**Proteome of sham-operated mouse skin (rows 1–372 of 1862)**

Mice were used in a skin incision model of postsurgical pain, and this page covers skin from sham-operated control animals that did not receive the incision. Mouse skin includes epidermis, dermis and a thin layer of skeletal muscle (the panniculus carnosus), along with nerves and blood vessels.

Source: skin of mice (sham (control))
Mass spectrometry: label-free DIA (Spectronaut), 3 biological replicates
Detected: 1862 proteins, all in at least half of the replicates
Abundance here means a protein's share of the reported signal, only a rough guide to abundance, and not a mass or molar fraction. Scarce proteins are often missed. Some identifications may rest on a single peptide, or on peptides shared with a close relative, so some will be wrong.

Actb (Actin, cytoplasmic 1): 3.5%; Hrnr (Hornerin): 3.2%; H3c1 (Histone H3.1): 3.1%; Krt1 (Keratin, type II cytoskeletal 1): 3.1%; Alb (Albumin): 2.9%; H2ac25/Hist1h2af/H2ac12/… (Histone H2A type 3): 2.6%; H4c1 (Histone H4): 2.4%; H2bc7/H2bc3/H2bc12/… (Histone H2B type 1-F/J/L): 1.9%; Lgals7 (Galectin-7): 1.8%; Hbb-b1 (Hemoglobin subunit beta-1): 1.5%; Myh1 (Myosin-1): 1.1%; Hba (Hemoglobin subunit alpha): 0.96%; Dcn (Decorin): 0.96%; Eef1a1 (Elongation factor 1-alpha 1): 0.84%; Acta2 (Actin, aortic smooth muscle): 0.83%; Col1a1 (Collagen alpha-1(I) chain): 0.72%; Gapdh (Glyceraldehyde-3-phosphate dehydrogenase): 0.66%; Col1a2 (Collagen alpha-2(I) chain): 0.56%; Ywhab (14-3-3 protein beta/alpha): 0.55%; Myh4 (Myosin-4): 0.5%; Myl11 (Myosin regulatory light chain 11): 0.5%; Dsp (Desmoplakin): 0.48%; H1-3 (Histone H1.3): 0.48%; Eppk1 (Epiplakin): 0.45%; H1-4 (Histone H1.4): 0.45%; Lum (Lumican): 0.44%.
Vim (Vimentin): 0.43%; Ckm (Creatine kinase M-type): 0.36%; Acta1 (Actin, alpha skeletal muscle): 0.36%; Lmna (Prelamin-A/C): 0.35%; Myl1 (Myosin light chain 1/3, skeletal muscle isoform): 0.32%; Jup (Junction plakoglobin): 0.31%; Uba52 (Ubiquitin-ribosomal protein eL40 fusion protein): 0.31%; Fabp5 (Fatty acid-binding protein 5): 0.31%; Fmod (Fibromodulin): 0.3%; Tubb4b (Tubulin beta-4B chain): 0.29%; Serpina1a (Alpha-1-antitrypsin 1-1): 0.29%; Pkp1 (Plakophilin-1): 0.29%; Ptma (Prothymosin alpha): 0.29%; Anxa2 (Annexin A2): 0.29%; Ca3 (Carbonic anhydrase 3): 0.28%; Mpz (Myelin protein P0): 0.28%; Tf (Serotransferrin): 0.28%; Cdsn (Corneodesmosin): 0.27%; Pkp4 (Plakophilin-4): 0.27%; Sfn (14-3-3 protein sigma): 0.26%; Tuba4a (Tubulin alpha-4A chain): 0.26%; Ppia (Peptidyl-prolyl cis-trans isomerase A): 0.26%; Ywhaz (14-3-3 protein zeta/delta): 0.25%; H1-5 (Histone H1.5): 0.24%; Aspn (Asporin): 0.24%; Krt33a (Keratin, type I cuticular Ha3-I): 0.24%.
Col6a1 (Collagen alpha-1(VI) chain): 0.24%; Dsg1a/Dsg1b (Desmoglein-1-alpha): 0.23%; Col6a2 (Collagen alpha-2(VI) chain): 0.23%; Pkm (Pyruvate kinase PKM): 0.22%; Hspb1 (Heat shock protein beta-1): 0.22%; Pvalb (Parvalbumin alpha): 0.22%; Myh3 (Myosin-3): 0.21%; Prelp (Prolargin): 0.21%; Eef2 (Elongation factor 2): 0.2%; Serpinb5 (Serpin B5): 0.2%; Anxa1 (Annexin A1): 0.2%; Slc25a5 (ADP/ATP translocase 2): 0.2%; Ap1m1 (AP-1 complex subunit mu-1): 0.19%; Ldha (L-lactate dehydrogenase A chain): 0.19%; Ttn (Titin): 0.19%; Col5a2 (Collagen alpha-2(V) chain): 0.19%; Txn (Thioredoxin): 0.19%; Atp5f1a (ATP synthase F(1) complex subunit alpha, mitochondrial): 0.19%; Tuba1a (Tubulin alpha-1A chain): 0.18%; Atp2a1 (Sarcoplasmic/endoplasmic reticulum calcium ATPase 1): 0.18%; Ctnna1 (Catenin alpha-1): 0.18%; Prdx1 (Peroxiredoxin-1): 0.18%; Eno3 (Beta-enolase): 0.17%; S100a9 (Protein S100-A9): 0.17%; Aldoa (Fructose-bisphosphate aldolase A): 0.17%; Rpl35 (Large ribosomal subunit protein uL29): 0.17%.
Krt87 (Keratin, type II cuticular 87): 0.17%; Eno1 (Alpha-enolase): 0.16%; Ly6d (Lymphocyte antigen 6D): 0.16%; Mtx2 (Metaxin-2): 0.16%; Bgn (Biglycan): 0.16%; Myh7 (Myosin-7): 0.15%; Rpl13 (Large ribosomal subunit protein eL13): 0.15%; Ide (Insulin-degrading enzyme): 0.15%; Rps26 (Small ribosomal subunit protein eS26): 0.15%; Hpx (Hemopexin): 0.15%; Serpina3k (Serine protease inhibitor A3K): 0.14%; Rpl27a (Large ribosomal subunit protein uL15): 0.14%; Rps25 (Small ribosomal subunit protein eS25): 0.14%; Atp5f1b (ATP synthase F(1) complex catalytic subunit beta, mitochondrial): 0.14%; Ogn (Mimecan): 0.13%; Anxa8 (Annexin A8): 0.13%; Crocc (Rootletin): 0.13%; Hsp90ab1 (Heat shock protein HSP 90-beta): 0.13%; Rpl8 (Large ribosomal subunit protein uL2): 0.12%; Tpm1 (Tropomyosin alpha-1 chain): 0.12%; Asprv1 (Retroviral-like aspartic protease 1): 0.12%; Mdh2 (Malate dehydrogenase, mitochondrial): 0.12%; Dpt (Dermatopontin): 0.12%; Prdx2 (Peroxiredoxin-2): 0.12%; Rps3 (Small ribosomal subunit protein uS3): 0.12%; Tnnc2 (Troponin C, skeletal muscle): 0.12%.
Rpl18 (Large ribosomal subunit protein eL18): 0.12%; Tkt (Transketolase): 0.12%; Cfl1 (Cofilin-1): 0.12%; Rexo2 (Oligoribonuclease, mitochondrial): 0.11%; Lgals3 (Galectin-3): 0.11%; H2az1/H2az2 (Histone H2A.Z): 0.11%; Hspa8 (Heat shock cognate 71 kDa protein): 0.11%; Krt81 (Keratin, type II cuticular Hb1): 0.11%; Rps4x (Small ribosomal subunit protein eS4): 0.11%; Prdx4 (Peroxiredoxin-4): 0.11%; Slc25a4 (ADP/ATP translocase 1): 0.11%; Arf3/Arf1 (ADP-ribosylation factor 3): 0.11%; Apoa1 (Apolipoprotein A-I): 0.11%; H1-2 (Histone H1.2): 0.11%; F6RT34: 0.1%; Tpi1 (Triosephosphate isomerase): 0.1%; Iqgap1 (Ras GTPase-activating-like protein IQGAP1): 0.1%; Rps14 (Small ribosomal subunit protein uS11): 0.1%; Rpl27 (Large ribosomal subunit protein eL27): 0.1%; Rps15a (Small ribosomal subunit protein uS8): 0.1%; Rpl24 (Large ribosomal subunit protein eL24): 0.1%; Rack1 (Small ribosomal subunit protein RACK1): 0.098%; P62204: 0.097%; Rps9 (Small ribosomal subunit protein uS4): 0.096%; Dstn (Destrin): 0.095%; Myh8 (Myosin-8): 0.095%.
Rps16 (Small ribosomal subunit protein uS9): 0.094%; Sod1 (Superoxide dismutase [Cu-Zn]): 0.094%; Pfn1 (Profilin-1): 0.092%; Cavin1 (Caveolae-associated protein 1): 0.09%; Mdh1 (Malate dehydrogenase, cytoplasmic): 0.09%; Ttr (Transthyretin): 0.09%; Rps13 (Small ribosomal subunit protein uS15): 0.089%; S100a4 (Protein S100-A4): 0.089%; Rps7 (Small ribosomal subunit protein eS7): 0.088%; Rps6 (Small ribosomal subunit protein eS6): 0.088%; Rps18 (Small ribosomal subunit protein uS13): 0.088%; Hspa1l (Heat shock 70 kDa protein 1-like): 0.086%; Gsn (Gelsolin): 0.086%; Rpl6 (Large ribosomal subunit protein eL6): 0.086%; Sprr1a (Cornifin-A): 0.085%; Actn2 (Alpha-actinin-2): 0.085%; Prdx6 (Peroxiredoxin-6): 0.082%; Rpl7 (Large ribosomal subunit protein uL30): 0.082%; Mtco2 (Cytochrome c oxidase subunit 2): 0.082%; Mup1 (Major urinary protein 1): 0.082%; Tnnt3 (Troponin T, fast skeletal muscle): 0.081%; Casq1 (Calsequestrin-1): 0.08%; Eea1 (Early endosome antigen 1): 0.08%; Tnni2 (Troponin I, fast skeletal muscle): 0.08%; Hspa1b/Hspa1a (Heat shock 70 kDa protein 1B): 0.08%; Fhl1 (Four and a half LIM domains protein 1): 0.08%.
Pebp1 (Phosphatidylethanolamine-binding protein 1): 0.079%; Arhgdia (Rho GDP-dissociation inhibitor 1): 0.079%; Eif4a2 (Eukaryotic initiation factor 4A-II): 0.078%; Tubb5 (Tubulin beta-5 chain): 0.078%; Rplp0 (Large ribosomal subunit protein uL10): 0.078%; Rpl26 (Large ribosomal subunit protein uL24): 0.078%; Anxa5 (Annexin A5): 0.078%; Rpl11 (Large ribosomal subunit protein uL5): 0.077%; Rpl28 (Large ribosomal subunit protein eL28): 0.077%; Rpl13a (Large ribosomal subunit protein uL13): 0.077%; Rps8 (Small ribosomal subunit protein eS8): 0.076%; Rpl14 (Large ribosomal subunit protein eL14): 0.076%; Hnrnpk (Heterogeneous nuclear ribonucleoprotein K): 0.075%; H3-5/H3-3a (Histone H3.3C): 0.074%; Rps2 (Small ribosomal subunit protein uS5): 0.073%; Rps28 (Small ribosomal subunit protein eS28): 0.073%; Serpina1d (Alpha-1-antitrypsin 1-4): 0.072%; Tgm3 (Protein-glutamine gamma-glutamyltransferase E): 0.072%; Vdac1 (Non-selective voltage-gated ion channel VDAC1): 0.072%; H1-0 (Histone H1.0): 0.071%; Atp1b1 (Sodium/potassium-transporting ATPase subunit beta-1): 0.071%; Rpl15 (Large ribosomal subunit protein eL15): 0.07%; Krt85 (Keratin, type II cuticular Hb5): 0.07%; Srsf3 (Serine/arginine-rich splicing factor 3): 0.07%; Ptpn13 (Tyrosine-protein phosphatase non-receptor type 13): 0.069%; Slc25a3 (Solute carrier family 25 member 3): 0.069%.
Nme1 (Nucleoside diphosphate kinase A): 0.069%; Serpina1e (Alpha-1-antitrypsin 1-5): 0.069%; Hnrnpu (Heterogeneous nuclear ribonucleoprotein U): 0.068%; Eif5a (Eukaryotic translation initiation factor 5A-1): 0.068%; Vcp (Transitional endoplasmic reticulum ATPase): 0.068%; Rpl23a (Large ribosomal subunit protein uL23): 0.067%; Ywhae (14-3-3 protein epsilon): 0.067%; Rps19 (Small ribosomal subunit protein eS19): 0.067%; Rpl10 (Large ribosomal subunit protein uL16): 0.067%; Myl6b (Myosin light chain 6B): 0.067%; Ncl (Nucleolin): 0.067%; Atp5mf (ATP synthase F(0) complex subunit f, mitochondrial): 0.066%; Pof1b (Protein POF1B): 0.066%; Rdx (Radixin): 0.066%; Tubb2a (Tubulin beta-2A chain): 0.066%; Phgdh (D-3-phosphoglycerate dehydrogenase): 0.065%; Rplp2 (Large ribosomal subunit protein P2): 0.065%; Hnrnpa2b1 (Heterogeneous nuclear ribonucleoproteins A2/B1): 0.065%; Ces2c (Acylcarnitine hydrolase): 0.064%; Rpl31 (Large ribosomal subunit protein eL31): 0.064%; Rpl19 (Large ribosomal subunit protein eL19): 0.064%; Mif (Macrophage migration inhibitory factor): 0.064%; Cs (Citrate synthase, mitochondrial): 0.064%; Rpl32 (Large ribosomal subunit protein eL32): 0.063%; Rps10 (Small ribosomal subunit protein eS10): 0.063%; Calr (Calreticulin): 0.063%.
Rpl7a (Large ribosomal subunit protein eL8): 0.063%; Exoc4 (Exocyst complex component 4): 0.062%; Txndc17 (Thioredoxin domain-containing protein 17): 0.062%; Aldh3a1 (Aldehyde dehydrogenase, dimeric NADP-preferring): 0.062%; Rac1 (Ras-related C3 botulinum toxin substrate 1): 0.062%; Rpl9 (Large ribosomal subunit protein uL6): 0.061%; Rps3a (Small ribosomal subunit protein eS1): 0.061%; Gstm2 (Glutathione S-transferase Mu 2): 0.06%; Rpl32-ps (Putative large ribosomal subunit protein eL32'): 0.06%; Prdx5 (Peroxiredoxin-5, mitochondrial): 0.06%; Plec (Plectin): 0.059%; Nme2 (Nucleoside diphosphate kinase B): 0.059%; Eftud2 (116 kDa U5 small nuclear ribonucleoprotein component): 0.059%; Capg (Macrophage-capping protein): 0.058%; Rps20 (Small ribosomal subunit protein uS10): 0.058%; Pgam1 (Phosphoglycerate mutase 1): 0.058%; Mcpt4 (Mast cell protease 4): 0.058%; Rab11b (Ras-related protein Rab-11B): 0.058%; Rab6a (Ras-related protein Rab-6A): 0.057%; Rps23 (Small ribosomal subunit protein uS12): 0.057%; Vat1 (Synaptic vesicle membrane protein VAT-1 homolog): 0.057%; Rpl34 (Large ribosomal subunit protein eL34): 0.057%; Pgk1 (Phosphoglycerate kinase 1): 0.057%; Myl6 (Myosin light polypeptide 6): 0.057%; Rpsa (Small ribosomal subunit protein uS2): 0.057%; Rpl36 (Large ribosomal subunit protein eL36): 0.056%.
Adipoq (Adiponectin): 0.056%; Rpl4 (Large ribosomal subunit protein uL4): 0.056%; Aldh2 (Aldehyde dehydrogenase, mitochondrial): 0.056%; Eif4a1 (Eukaryotic initiation factor 4A-I): 0.056%; Arpc4 (Actin-related protein 2/3 complex subunit 4): 0.056%; Dhx9 (ATP-dependent RNA helicase A): 0.056%; Serpinb6 (Serpin B6): 0.055%; Rpl35a (Large ribosomal subunit protein eL33): 0.055%; Gsto1 (Glutathione S-transferase omega-1): 0.054%; Rps24 (Small ribosomal subunit protein eS24): 0.054%; Cav1 (Caveolin-1): 0.054%; Rab1a (Ras-related protein Rab-1A): 0.054%; Rpl17 (Large ribosomal subunit protein uL22): 0.054%; Atp1a1 (Sodium/potassium-transporting ATPase subunit alpha-1): 0.054%; Fus (RNA-binding protein FUS): 0.054%; Akr1a1 (Aldo-keto reductase family 1 member A1): 0.054%; Atp1a2 (Sodium/potassium-transporting ATPase subunit alpha-2): 0.053%; Gpx3 (Glutathione peroxidase 3): 0.053%; Naa15 (N-alpha-acetyltransferase 15, NatA auxiliary subunit): 0.053%; Hspa5 (Endoplasmic reticulum chaperone BiP): 0.053%; Ctsd (Cathepsin D): 0.053%; Anp32b (Acidic leucine-rich nuclear phosphoprotein 32 family member B): 0.053%; Gclm (Glutamate--cysteine ligase regulatory subunit): 0.053%; Tpm3 (Tropomyosin 3, gamma): 0.053%; Naca (Nascent polypeptide-associated complex subunit alpha, muscle-specific form): 0.053%; Pa2g4 (Proliferation-associated protein 2G4): 0.052%.
Myh9 (Myosin-9): 0.052%; Rpl12 (Large ribosomal subunit protein uL11): 0.052%; Aco2 (Aconitate hydratase, mitochondrial): 0.052%; Gpx1 (Glutathione peroxidase 1): 0.052%; Actn4 (Alpha-actinin-4): 0.052%; Park7 (Parkinson disease protein 7 homolog): 0.051%; Flna (Filamin-A): 0.051%; Ran (GTP-binding nuclear protein Ran): 0.051%; Myl12b (Myosin regulatory light chain 12B): 0.051%; Ctnnb1 (Catenin beta-1): 0.051%; Rplp1 (Large ribosomal subunit protein P1): 0.051%; Hnrnpa3 (Heterogeneous nuclear ribonucleoprotein A3): 0.051%; Ehd2 (EH domain-containing protein 2): 0.05%; Srsf7 (Serine/arginine-rich splicing factor 7): 0.05%; Rps11 (Small ribosomal subunit protein uS17): 0.05%; Rpl10a (Large ribosomal subunit protein uL1): 0.05%; Glud1 (Glutamate dehydrogenase 1, mitochondrial): 0.05%; Hmgb2 (High mobility group protein B2): 0.049%; Rps21 (Small ribosomal subunit protein eS21): 0.049%; Sacs (Sacsin): 0.049%; Ube2v1 (Ubiquitin-conjugating enzyme E2 variant 1): 0.049%; Serpina1b (Alpha-1-antitrypsin 1-2): 0.049%; Atp5f1d (ATP synthase F(1) complex subunit delta, mitochondrial): 0.049%; Ak1 (Adenylate kinase isoenzyme 1): 0.049%; Cox4i1 (Cytochrome c oxidase subunit 4 isoform 1, mitochondrial): 0.049%; Crip2 (Cysteine-rich protein 2): 0.049%.
Ube2n (Ubiquitin-conjugating enzyme E2 N): 0.048%; Lgals1 (Galectin-1): 0.048%; Ahsg (Alpha-2-HS-glycoprotein): 0.048%; Anxa7 (Annexin A7): 0.047%; Rpl38 (Large ribosomal subunit protein eL38): 0.047%; Rpl3 (Large ribosomal subunit protein uL3): 0.047%; Metap2 (Methionine aminopeptidase 2): 0.047%; Gpi (Glucose-6-phosphate isomerase): 0.047%; Ckmt1 (Creatine kinase U-type, mitochondrial): 0.047%; Rpl29 (Large ribosomal subunit protein eL29): 0.047%; Rhoc (Rho-related GTP-binding protein RhoC): 0.047%; Pgam2 (Phosphoglycerate mutase 2): 0.047%; Rnh1 (Ribonuclease inhibitor): 0.047%; Got2 (Aspartate aminotransferase, mitochondrial): 0.046%; Hmgb1 (High mobility group protein B1): 0.046%; Dynll1 (Dynein light chain 1, cytoplasmic): 0.046%; Glo1 (Lactoylglutathione lyase): 0.046%; Pzp (Pregnancy zone protein): 0.046%; Acp1 (Low molecular weight phosphotyrosine protein phosphatase): 0.045%; Rpl21 (Large ribosomal subunit protein eL21): 0.045%; Ywhag (14-3-3 protein gamma): 0.045%; Srsf2 (Serine/arginine-rich splicing factor 2): 0.045%; Gdi2 (Rab GDP dissociation inhibitor beta): 0.045%; Coch (Cochlin): 0.045%; Cox5a (Cytochrome c oxidase subunit 5A, mitochondrial): 0.045%; H1-1 (Histone H1.1): 0.044%.
Crip1 (Cysteine-rich protein 1): 0.044%; Hal (Histidine ammonia-lyase): 0.044%; Npm1 (Nucleophosmin): 0.044%; Myh10 (Myosin-10): 0.044%; Hnrnpab (Heterogeneous nuclear ribonucleoprotein A/B): 0.043%; Adh1 (Alcohol dehydrogenase 1): 0.043%; Serpina3n (Serine protease inhibitor A3N): 0.043%; Ppl (Periplakin): 0.043%; Rps29 (Small ribosomal subunit protein uS14): 0.043%; Ezr (Ezrin): 0.043%; Eef1b (Elongation factor 1-beta): 0.043%; Krt86 (Keratin, type II cuticular Hb6): 0.042%; Rps5 (Small ribosomal subunit protein uS7): 0.042%; Ces1c (Carboxylesterase 1C): 0.042%; Fbll1 (RNA 2'-O-methyltransferase FBLL1): 0.042%; Csrp1 (Cysteine and glycine-rich protein 1): 0.041%; Ddx3x (ATP-dependent RNA helicase DDX3X): 0.041%; Nccrp1 (F-box only protein 50): 0.041%; Atp5po (ATP synthase peripheral stalk subunit OSCP, mitochondrial): 0.041%; Hadhb (Trifunctional enzyme subunit beta, mitochondrial): 0.041%; Blmh (Bleomycin hydrolase): 0.041%; Fkbp1a (Peptidyl-prolyl cis-trans isomerase FKBP1A): 0.041%; Des (Desmin): 0.041%; Rpl30 (Large ribosomal subunit protein eL30): 0.04%; Actn3 (Alpha-actinin-3): 0.04%; Pdha1 (Pyruvate dehydrogenase E1 component subunit alpha, somatic form, mitochondrial): 0.04%.
Pkp3 (Plakophilin-3): 0.04%; Gstp1 (Glutathione S-transferase P 1): 0.04%; Pcbp2 (Poly(rC)-binding protein 2): 0.04%; Col3a1 (Collagen alpha-1(III) chain): 0.04%; Rtn4 (Reticulon-4): 0.039%; Rpl18a (Large ribosomal subunit protein eL20): 0.039%; Dpysl2 (Dihydropyrimidinase-related protein 2): 0.039%; F13a1 (Coagulation factor XIII A chain): 0.039%; Rab7a (Ras-related protein Rab-7a): 0.039%; Snrpd3 (Small nuclear ribonucleoprotein Sm D3): 0.039%; Sh3bgrl3 (SH3 domain-binding glutamic acid-rich-like protein 3): 0.039%; Clic1 (Chloride intracellular channel protein 1): 0.039%; Arl8a (ADP-ribosylation factor-like protein 8A): 0.038%; Cpa3 (Mast cell carboxypeptidase A): 0.038%; Macroh2a1 (Core histone macro-H2A.1): 0.038%; Eef1d (Elongation factor 1-delta): 0.038%; Gdi1 (Rab GDP dissociation inhibitor alpha): 0.038%; Akr1b1 (Aldo-keto reductase family 1 member B1): 0.038%; Esd (S-formylglutathione hydrolase): 0.038%; Cyb5r3 (NADH-cytochrome b5 reductase 3): 0.038%; Eef1g (Elongation factor 1-gamma): 0.038%; Arf4 (ADP-ribosylation factor 4): 0.038%; Gstm1 (Glutathione S-transferase Mu 1): 0.038%; Calml3 (Calmodulin-like protein 3): 0.038%; Tgm1 (Protein-glutamine gamma-glutamyltransferase K): 0.037%; Ca2 (Carbonic anhydrase 2): 0.037%.
Eef1a2 (Elongation factor 1-alpha 2): 0.037%; Rpl5 (Large ribosomal subunit protein uL18): 0.037%; Hspe1 (10 kDa heat shock protein, mitochondrial): 0.037%; Etfb (Electron transfer flavoprotein subunit beta): 0.037%; Capzb (F-actin-capping protein subunit beta): 0.036%; Ighg2b (Immunoglobulin heavy constant gamma 2B): 0.036%; Ldb3 (LIM domain binding 3): 0.036%; Fgg (Fibrinogen gamma chain): 0.036%.

Keratin 1, hornerin, galectin-7 and desmosomal proteins such as desmoplakin and plakophilin-1 reflect the epidermis, while actins and histones are abundant in all cells. Collagen I, decorin and lumican represent the dermis. Skeletal muscle proteins (Myh1, Myh4, Ckm, Acta1) come from the muscle layer within mouse skin, myelin protein P0 points to peripheral nerve, and albumin and hemoglobin come from blood in the tissue.